== TG 22:6_32:1 ==

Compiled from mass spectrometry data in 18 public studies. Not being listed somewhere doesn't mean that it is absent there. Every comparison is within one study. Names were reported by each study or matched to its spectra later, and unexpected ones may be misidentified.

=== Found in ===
  blood plasma (Homo sapiens): 4 studies
  liver (Mus musculus): 2 studies
  blood plasma (Mus musculus): 2 studies
  blood serum (Homo sapiens): 1 study
  umbilical cord blood plasma (Homo sapiens): 1 study
  MCF-7 cells (Homo sapiens): 1 study
  T-47D cells (Homo sapiens): 1 study
  feces (Homo sapiens): 1 study
  A549 cells (Homo sapiens): 1 study
  T3M4 cells (Homo sapiens): 1 study
  bone marrow-derived macrophages (Mus musculus): 1 study
  liver tumor (Mus musculus): 1 study
  white adipose tissue (Myotis lucifugus): 1 study
  liver (Rattus norvegicus): 1 study

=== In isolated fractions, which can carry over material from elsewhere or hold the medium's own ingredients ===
  SH-SY5Y cells, endolysosomes (Homo sapiens): 1 study

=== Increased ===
  long-chain triglyceride ketogenic diet vs control diet [plasma of mice bearing WM3000 human melanoma xenografts]: 2.8× (n=12)
  LCT-MCT ketogenic diet vs control diet [plasma of mice bearing WM3000 human melanoma xenografts]: 3.7× (n=12)
  acetylated LDL preload vs untreated [bone marrow-derived macrophages from male C57BL/6J mice]: 9× (n=4)
  TLR2 ligand (48 h) vs untreated [bone marrow-derived macrophages from male C57BL/6J mice]: 1.6× (n=4)
  TLR3 ligand (48 h) vs untreated [bone marrow-derived macrophages from male C57BL/6J mice]: 27× (n=4)
  TLR4 ligand (48 h) vs untreated [bone marrow-derived macrophages from male C57BL/6J mice]: 61× (n=4); this study has 6 more such comparisons
  TLR3 ligand (24 h) vs untreated [bone marrow-derived macrophages differentiated in culture from C57BL/6J mice]: 3.2× (n=4)
  TLR4 ligand (24 h) vs untreated [bone marrow-derived macrophages differentiated in culture from C57BL/6J mice]: 2.2× (n=4)
  TLR9 ligand (24 h) vs untreated [bone marrow-derived macrophages differentiated in culture from C57BL/6J mice]: 1.5× (n=4)
  TLR2 ligand (48 h) vs untreated [bone marrow-derived macrophages differentiated in culture from C57BL/6J mice]: 2× (n=4); this study has 4 more such comparisons
  interferon-beta vs untreated [bone marrow-derived macrophages from C57BL/6J mice, wild-type]: 1.7× (n=4)
  interferon-gamma vs untreated [bone marrow-derived macrophages from C57BL/6J mice, wild-type]: 2.4× (n=4)
  TLR3 ligand vs untreated [bone marrow-derived macrophages from C57BL/6J mice, wild-type]: 11× (n=4)
  TLR4 ligand vs untreated [bone marrow-derived macrophages from C57BL/6J mice, wild-type]: 5.3× (n=4); this study has 4 more such comparisons
  high fat diet vs control diet, both PBS injected [liver of adult male C57BL/6N mice]: 7.7× (n=4)
  giredestrant (7 days) vs DMSO [human MCF-7 breast cancer cells]: 1.6× (n=4)
  giredestrant (1 nM, 7 days) vs DMSO [human MCF-7 breast cancer cells]: 1.7× (n=4)
  giredestrant plus palbociclib (7 days) vs DMSO [human MCF-7 breast cancer cells]: 2.2× (n=4)